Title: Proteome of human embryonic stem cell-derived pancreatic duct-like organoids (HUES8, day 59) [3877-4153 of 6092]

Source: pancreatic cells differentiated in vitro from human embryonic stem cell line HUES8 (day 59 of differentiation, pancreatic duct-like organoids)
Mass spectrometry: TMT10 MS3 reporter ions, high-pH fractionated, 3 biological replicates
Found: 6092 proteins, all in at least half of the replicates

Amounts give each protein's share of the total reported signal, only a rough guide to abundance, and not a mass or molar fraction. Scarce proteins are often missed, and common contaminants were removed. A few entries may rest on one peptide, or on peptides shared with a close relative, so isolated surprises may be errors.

gene name	protein id	protein name	share (ppm)
C11orf98	E9PRG8	Uncharacterized protein C11orf98	10
CYHR1	CYHR1		10
ACSF3	Q4G176	Malonate--CoA ligase ACSF3, mitochondrial	10
RSRC1	Q96IZ7	Serine/Arginine-related protein 53	10
DNAJC5	Q9H3Z4	DnaJ homolog subfamily C member 5	10
MPHOSPH6	Q99547	M-phase phosphoprotein 6	10
SPATS2	Q86XZ4	Spermatogenesis-associated serine-rich protein 2	10
CHAF1A	Q13111	Chromatin assembly factor 1 subunit A	10
MAP1LC3B	Q9GZQ8	Microtubule-associated protein 1 light chain 3 beta	10
ELMO2	Q96JJ3	Engulfment and cell motility protein 2	10
TRAF6	Q9Y4K3	TNF receptor-associated factor 6	10
MAN2B2	Q9Y2E5	Epididymis-specific alpha-mannosidase	10
STAT6	P42226	Signal transducer and activator of transcription 6	10
SLC30A1	Q9Y6M5	Proton-coupled zinc antiporter SLC30A1	10
ITGB5	P18084	Integrin beta-5	10
CREBBP	Q92793	CREB-binding protein	10
UBR2	Q8IWV8	E3 ubiquitin-protein ligase UBR2	10
SLC1A5	Q15758	Neutral amino acid transporter B(0)	10
SUDS3	Q9H7L9	Sin3 histone deacetylase corepressor complex component SDS3	10
EGFR	P00533	Epidermal growth factor receptor	10
SGSH	P51688	N-sulphoglucosamine sulphohydrolase	10
ZGPAT	Q8N5A5	Zinc finger CCCH-type with G patch domain-containing protein	10
EML1	O00423	Echinoderm microtubule-associated protein-like 1	10
TJAP1	Q5JTD0	Tight junction-associated protein 1	10
ASPSCR1	Q9BZE9	Tether containing UBX domain for GLUT4	10
NOP9	Q86U38	Nucleolar protein 9	10
IDUA	P35475	Alpha-L-iduronidase	10
SCOC	Q9UIL1	Short coiled-coil protein	10
SYNGR2	O43760	Synaptogyrin-2	10
EED	O75530	Polycomb protein EED	10
C9orf64	C9orf64		10
SZRD1	Q7Z422	SUZ RNA-binding domain-containing	10
RMDN3	Q96TC7	Regulator of microtubule dynamics protein 3	10
MID1	O15344	E3 ubiquitin-protein ligase Midline-1	10
LDB1	Q86U70	LIM domain-binding protein 1	10
TRIM5	Q9C035	Tripartite motif-containing protein 5	10
AKAP2	AKAP2		10
AATF	Q9NY61	Protein AATF	10
PM20D2	Q8IYS1	Xaa-Arg dipeptidase	10
EPB41L3	Q9Y2J2	Band 4.1-like protein 3	9.9
EXD2	Q9NVH0	Exonuclease 3'-5' domain-containing protein 2	9.9
HSPB11	HSPB11		9.9
PRC1	O43663	Protein regulator of cytokinesis 1	9.9
SRPK2	P78362	SRSF protein kinase 2	9.9
SULF1	Q8IWU6	Extracellular sulfatase Sulf-1	9.9
SRBD1	Q8N5C6	S1 RNA-binding domain-containing protein 1	9.9
FCGRT	P55899	IgG receptor FcRn large subunit p51	9.9
ARHGEF10	O15013	Rho guanine nucleotide exchange factor 10	9.9
NOC3L	Q8WTT2	Nucleolar complex protein 3 homolog	9.9
DAG1	Q14118	Dystroglycan 1	9.8
UCKL1	Q9NWZ5	Uridine-cytidine kinase-like 1	9.8
CHEK2	O96017	Serine/threonine-protein kinase Chk2	9.8
RRP15	Q9Y3B9	RRP15-like protein	9.8
LRRC42	Q9Y546	Leucine-rich repeat-containing protein 42	9.8
MUC13	Q9H3R2	Mucin-13	9.8
CBR3	O75828	Carbonyl reductase [NADPH] 3	9.8
ARHGEF11	O15085	Rho guanine nucleotide exchange factor 11	9.8
ERBB2IP	ERBB2IP		9.8
SHOC2	Q9UQ13	Leucine-rich repeat protein SHOC-2	9.8
FNBP1	Q96RU3	Formin-binding protein 1	9.8
DSCR3	DSCR3		9.7
KDM5C	P41229	Lysine-specific demethylase 5C	9.7
NARS2	Q96I59	Asparaginyl-tRNA synthetase	9.7
RHOG	P84095	Rho-related GTP-binding protein RhoG	9.7
B4GALT1	P15291	Beta-1,4-galactosyltransferase 1	9.7
CHD2	O14647	Chromodomain-helicase-DNA-binding protein 2	9.7
CTDSPL2	Q05D32	CTD small phosphatase-like protein 2	9.7
ZC3HAV1L	Q96H79	Zinc finger CCCH-type antiviral protein 1-like	9.7
KNOP1	Q1ED39	Lysine-rich nucleolar protein 1	9.7
TTF2	Q9UNY4	Transcription termination factor 2	9.7
NEFM	P07197	Neurofilament medium polypeptide	9.7
CXorf56	CXorf56		9.7
MAN1B1	Q9UKM7	Endoplasmic reticulum mannosyl-oligosaccharide 1,2-alpha-mannosidase	9.7
PHKB	Q93100	Phosphorylase b kinase regulatory subunit beta	9.7
NECAP1	Q8NC96	Adaptin ear-binding coat-associated protein 1	9.7
IFT140	Q96RY7	Intraflagellar transport protein 140 homolog	9.7
C16orf62	C16orf62		9.6
SRSF12	Q8WXF0	Serine/arginine-rich splicing factor 12	9.6
GTF2A1	P52655	Transcription initiation factor IIA subunit 1	9.6
MED6	O75586	Mediator of RNA polymerase II transcription subunit 6	9.6
TSPAN13	O95857	Tetraspanin-13	9.6
LRRC57	Q8N9N7	Leucine-rich repeat-containing protein 57	9.6
SMG1	Q96Q15	Serine/threonine-protein kinase SMG1	9.6
KHDRBS3	O75525	KH domain-containing, RNA-binding, signal transduction-associated protein 3	9.6
PDXP	Q96GD0	Chronophin	9.6
METTL16	Q86W50	RNA N(6)-adenosine-methyltransferase METTL16	9.6
ZNF598	Q86UK7	E3 ubiquitin-protein ligase ZNF598	9.5
KAT7	O95251	Histone acetyltransferase KAT7	9.5
TSC2	P49815	Tuberin	9.5
KIF23	Q02241	Kinesin-like protein KIF23	9.5
MSI1	O43347	RNA-binding protein Musashi homolog 1	9.5
PRUNE	PRUNE		9.5
MZT2B	Q6NZ67	Mitotic-spindle organizing protein 2B	9.5
RP2	O75695	Protein XRP2	9.5
POLR3B	Q9NW08	DNA-directed RNA polymerase III subunit RPC2	9.5
PRKCA	P17252	Protein kinase C alpha type	9.5
DDX52	Q9Y2R4	Probable ATP-dependent RNA helicase DDX52	9.5
TNFRSF12A	Q9NP84	Tumor necrosis factor receptor superfamily member 12A	9.5
POLR3E	Q9NVU0	DNA-directed RNA polymerase III subunit RPC5	9.5
TMEM181	Q9P2C4	Transmembrane protein 181	9.5
PGGT1B	P53609	Geranylgeranyl transferase type-1 subunit beta	9.5
RHOB	P62745	Rho-related GTP-binding protein RhoB	9.5
DNAJB4	Q9UDY4	DnaJ homolog subfamily B member 4	9.4
SCAF1	Q9H7N4	Splicing factor, arginine/serine-rich 19	9.4
FYCO1	Q9BQS8	FYVE and coiled-coil domain-containing protein 1	9.4
VWA8	A3KMH1	von Willebrand factor A domain-containing protein 8	9.4
CHKB	Q9Y259	Choline/ethanolamine kinase	9.4
PAAF1	Q9BRP4	Proteasomal ATPase-associated factor 1	9.4
SLU7	O95391	Pre-mRNA-splicing factor SLU7	9.4
TRMT1	Q9NXH9	tRNA (guanine(26)-N(2))-dimethyltransferase	9.4
TMCO1	Q9UM00	Calcium load-activated calcium channel	9.4
SARM1	Q6SZW1	NAD(+) hydrolase SARM1	9.4
ORC3	Q9UBD5	Origin recognition complex subunit 3	9.3
CCNT2	O60583	Cyclin-T2	9.3
HEPH	Q9BQS7	Hephaestin	9.3
STX8	Q9UNK0	Syntaxin-8	9.3
ERMP1	Q7Z2K6	Endoplasmic reticulum metallopeptidase 1	9.3
ANKLE2	Q86XL3	Ankyrin repeat and LEM domain-containing protein 2	9.3
VPRBP	VPRBP		9.3
BAG4	O95429	BAG family molecular chaperone regulator 4	9.3
APOO	Q9BUR5	MICOS complex subunit MIC26	9.3
MRPS15	P82914	Small ribosomal subunit protein uS15m	9.3
COMMD2	Q86X83	COMM domain-containing protein 2	9.2
FUK	FUK		9.2
PUM2	Q8TB72	Pumilio homolog 2	9.2
RRP8	O43159	Ribosomal RNA-processing protein 8	9.2
RALGAPB	Q86X10	Ral GTPase-activating protein subunit beta	9.2
CDK13	Q14004	Cyclin-dependent kinase 13	9.2
STK3	Q13188	Serine/threonine-protein kinase 3	9.1
AES	AES		9.1
ITGA5	P08648	Integrin alpha-5	9.1
DPH5	Q9H2P9	Diphthine methyl ester synthase	9.1
PTBP2	Q9UKA9	Polypyrimidine tract-binding protein 2	9.1
PLA2G12A	Q9BZM1	Group XIIA secretory phospholipase A2	9.1
CSNK1D	P48730	Casein kinase I isoform delta	9.1
MRPL18	Q9H0U6	Large ribosomal subunit protein uL18m	9
SPTY2D1	Q68D10	Protein SPT2 homolog	9
COMMD4	Q9H0A8	COMM domain-containing protein 4	9
CDK6	Q00534	Cyclin-dependent kinase 6	9
RRAGA	Q7L523	Ras-related GTP-binding protein A	9
RNASEH2C	Q8TDP1	Ribonuclease H2 subunit C	8.9
LAMTOR1	Q6IAA8	Ragulator complex protein LAMTOR1	8.9
MRPS21	P82921	Small ribosomal subunit protein bS21m	8.9
DNAJC17	Q9NVM6	DnaJ homolog subfamily C member 17	8.9
TAF6	P49848	Transcription initiation factor TFIID subunit 6	8.9
TSR2	Q969E8	Pre-rRNA-processing protein TSR2 homolog	8.9
SCGN	O76038	Secretagogin	8.9
CCNB1	P14635	G2/mitotic-specific cyclin-B1	8.9
BLOC1S5	Q8TDH9	Biogenesis of lysosome-related organelles complex 1 subunit 5	8.9
UQCC2	Q9BRT2	Ubiquinol-cytochrome c reductase complex assembly factor 2	8.9
DDX41	Q9UJV9	Probable ATP-dependent RNA helicase DDX41	8.9
NSUN5	Q96P11	28S rRNA (cytosine-C(5))-methyltransferase	8.9
BUD13	Q9BRD0	BUD13 homolog	8.9
MSRA	Q9UJ68	Mitochondrial peptide methionine sulfoxide reductase	8.8
SLMAP	Q14BN4	Sarcolemmal membrane-associated protein	8.8
LMO4	P61968	LIM domain transcription factor LMO4	8.8
SYVN1	Q86TM6	E3 ubiquitin-protein ligase synoviolin	8.8
WDR74	Q6RFH5	WD repeat-containing protein 74	8.8
TESC	Q96BS2	Calcineurin B homologous protein 3	8.8
RARS2	Q5T160	Probable arginine--tRNA ligase, mitochondrial	8.8
HPCAL1	P37235	Hippocalcin-like protein 1	8.8
GTPBP10	A4D1E9	GTP-binding protein 10	8.8
GNL3L	Q9NVN8	Guanine nucleotide-binding protein-like 3-like protein	8.8
TBC1D22A	Q8WUA7	TBC1 domain family member 22A	8.7
CDYL	Q9Y232	Chromodomain Y-like protein	8.7
KAT8	Q9H7Z6	Histone acetyltransferase KAT8	8.7
DIAPH2	O60879	Protein diaphanous homolog 2	8.7
POLA1	P09884	DNA polymerase alpha catalytic subunit	8.7
MROH1	Q8NDA8	Maestro heat-like repeat-containing protein family member 1	8.7
DDA1	Q9BW61	DET1- and DDB1-associated protein 1	8.7
XRN1	Q8IZH2	5'-3' exoribonuclease 1	8.7
RAB23	Q9ULC3	Ras-related protein Rab-23	8.6
KDM3A	Q9Y4C1	Lysine-specific demethylase 3A	8.6
RBM33	Q96EV2	RNA-binding protein 33	8.6
FAM120B	Q96EK7	Constitutive coactivator of peroxisome proliferator-activated receptor gamma	8.6
COX7A2L	O14548	Cytochrome c oxidase subunit 7A2-like, mitochondrial	8.6
MRPS18B	Q9Y676	Small ribosomal subunit protein mS40	8.6
PRIM2	P49643	DNA primase large subunit	8.6
PPP2R5C	Q13362	Serine/threonine-protein phosphatase 2A 56 kDa regulatory subunit gamma isoform	8.6
NOTCH3	Q9UM47	Neurogenic locus notch homolog protein 3	8.6
SUN1	O94901	SUN domain-containing protein 1	8.6
INTS5	Q6P9B9	Integrator complex subunit 5	8.6
MT1E	P04732	Metallothionein-1E	8.6
DDX24	Q9GZR7	ATP-dependent RNA helicase DDX24	8.5
CRBN	Q96SW2	Protein cereblon	8.5
LTV1	Q96GA3	Protein LTV1 homolog	8.5
IPO8	O15397	Importin-8	8.5
GLE1	Q53GS7	mRNA export factor GLE1	8.5
PRIM1	P49642	DNA primase small subunit	8.5
PI4K2A	Q9BTU6	Phosphatidylinositol 4-kinase type 2-alpha	8.5
TDRD7	Q8NHU6	Tudor domain-containing protein 7	8.5
FRMD8	Q9BZ67	FERM domain-containing protein 8	8.5
FAR1	Q8WVX9	Fatty acyl-CoA reductase 1	8.5
B4GALT4	O60513	Beta-1,4-galactosyltransferase 4	8.5
TK1	P04183	Thymidine kinase, cytosolic	8.5
PDE4DIP	Q5VU43	Myomegalin	8.5
OTUD7B	Q6GQQ9	OTU domain-containing protein 7B	8.5
GFM2	Q969S9	Ribosome-releasing factor 2, mitochondrial	8.5
CEP41	Q9BYV8	Centrosomal protein of 41 kDa	8.4
BCL9L	Q86UU0	B-cell CLL/lymphoma 9-like protein	8.4
MLF2	Q15773	Myeloid leukemia factor 2	8.4
UFSP2	Q9NUQ7	Ufm1-specific protease 2	8.4
MTMR1	Q13613	Phosphatidylinositol-3-phosphate phosphatase MTMR1	8.4
FADS1	O60427	Acyl-CoA (8-3)-desaturase	8.4
RSBN1L	Q6PCB5	Lysine-specific demethylase RSBN1L	8.4
ACTR8	Q9H981	Actin-related protein 8	8.4
STX17	P56962	Syntaxin-17	8.4
PHKA2	P46019	Phosphorylase b kinase regulatory subunit alpha, liver isoform	8.3
HERC2	O95714	E3 ubiquitin-protein ligase HERC2	8.3
PTPRF	P10586	Receptor-type tyrosine-protein phosphatase F	8.3
ZNF655	Q8N720	Zinc finger protein 655	8.3
POLD3	Q15054	DNA polymerase delta subunit 3	8.3
SMC5	Q8IY18	Structural maintenance of chromosomes protein 5	8.3
SMAD3	P84022	Mothers against decapentaplegic homolog 3	8.3
MTMR9	Q96QG7	Myotubularin-related protein 9	8.3
PHLDB2	Q86SQ0	Pleckstrin homology-like domain family B member 2	8.3
NT5C3B	Q969T7	7-methylguanosine phosphate-specific 5'-nucleotidase	8.3
NAT14	Q8WUY8	Probable N-acetyltransferase 14	8.3
ARID3B	Q8IVW6	AT-rich interactive domain-containing protein 3B	8.3
KDELC1	KDELC1		8.2
DNAJC1	Q96KC8	DnaJ homolog subfamily C member 1	8.2
PAXBP1	Q9Y5B6	PAX3- and PAX7-binding protein 1	8.2
C1orf50	Q9BV19	Uncharacterized protein C1orf50	8.2
BRD7	Q9NPI1	Bromodomain-containing protein 7	8.2
GLIPR2	Q9H4G4	Golgi-associated plant pathogenesis-related protein 1	8.2
TACC3	Q9Y6A5	Transforming acidic coiled-coil-containing protein 3	8.2
ZNF428	Q96B54	Zinc finger protein 428	8.2
NHEJ1	Q9H9Q4	Non-homologous end-joining factor 1	8.2
WWTR1	Q9GZV5	WW domain-containing transcription regulator protein 1	8.2
HAX1	O00165	HCLS1-associated protein X-1	8.2
UNK	Q9C0B0	RING finger protein unkempt homolog	8.2
ATPAF2	Q8N5M1	ATP synthase mitochondrial F1 complex assembly factor 2	8.2
INPP5K	Q9BT40	Inositol polyphosphate 5-phosphatase K	8.2
BAAT	Q14032	Bile acid-CoA:amino acid N-acyltransferase	8.2
PRKAB1	Q9Y478	5'-AMP-activated protein kinase subunit beta-1	8.1
DAB2IP	Q5VWQ8	Disabled homolog 2-interacting protein	8.1
HAUS3	Q68CZ6	HAUS augmin-like complex subunit 3	8.1
LRRFIP2	Q9Y608	Leucine-rich repeat flightless-interacting protein 2	8.1
NFXL1	Q6ZNB6	NF-X1-type zinc finger protein NFXL1	8.1
MPDZ	O75970	Multiple PDZ domain protein	8.1
CHCHD2	Q9Y6H1	Coiled-coil-helix-coiled-coil-helix domain-containing protein 2	8.1
MRPL22	Q9NWU5	Large ribosomal subunit protein uL22m	8.1
FAM133B	Q5BKY9	Protein FAM133B	8.1
ACSS3	Q9H6R3	Acyl-CoA synthetase short-chain family member 3, mitochondrial	8.1
USP4	Q13107	Ubiquitin carboxyl-terminal hydrolase 4	8.1
SENP3	Q9H4L4	Sentrin-specific protease 3	8.1
S100A8	P05109	Protein S100-A8	8.1
TMEM9	Q9P0T7	Proton-transporting V-type ATPase complex assembly regulator TMEM9	8
MED1	Q15648	Mediator of RNA polymerase II transcription subunit 1	8
GPAM	Q9HCL2	Glycerol-3-phosphate acyltransferase 1, mitochondrial	8
DHX8	Q14562	ATP-dependent RNA helicase DHX8	8
CNOT7	Q9UIV1	CCR4-NOT transcription complex subunit 7	8
EPS8	Q12929	Epidermal growth factor receptor kinase substrate 8	8
SNIP1	Q8TAD8	Smad nuclear-interacting protein 1	8
ESPN	B1AK53	Espin	8
NEDD1	Q8NHV4	Protein NEDD1	8
AGPAT5	Q9NUQ2	1-acyl-sn-glycerol-3-phosphate acyltransferase epsilon	8
HINT3	Q9NQE9	Adenosine 5'-monophosphoramidase HINT3	8
ADRBK1	ADRBK1		7.9
CNTRL	Q7Z7A1	Centriolin	7.9
MTG1	Q9BT17	Mitochondrial ribosome-associated GTPase 1	7.9
SMARCAL1	Q9NZC9	SWI/SNF-related matrix-associated actin-dependent regulator of chromatin subfamily A-like protein 1	7.9
PET112	PET112		7.9
PALM3	A6NDB9	Paralemmin-3	7.9
KIF15	Q9NS87	Kinesin-like protein KIF15	7.9
MED12	Q93074	Mediator of RNA polymerase II transcription subunit 12	7.9
CDC37L1	Q7L3B6	Hsp90 co-chaperone Cdc37-like 1	7.9
PRPF39	Q86UA1	Pre-mRNA-processing factor 39	7.9
CHCHD4	Q8N4Q1	Mitochondrial intermembrane space import and assembly protein 40	7.9
LEPREL4	LEPREL4		7.8
LRRC41	Q15345	Leucine-rich repeat-containing protein 41	7.8
ATF2	P15336	Cyclic AMP-dependent transcription factor ATF-2	7.8
MAP4K3	Q8IVH8	Mitogen-activated protein kinase kinase kinase kinase 3	7.8
TRMT61A	Q96FX7	tRNA (adenine(58)-N(1))-methyltransferase catalytic subunit TRMT61A	7.8
ARFGEF3	Q5TH69	Brefeldin A-inhibited guanine nucleotide-exchange protein 3	7.8
RRM2B	Q7LG56	Ribonucleoside-diphosphate reductase subunit M2 B	7.8
PRKAB2	O43741	5'-AMP-activated protein kinase subunit beta-2	7.8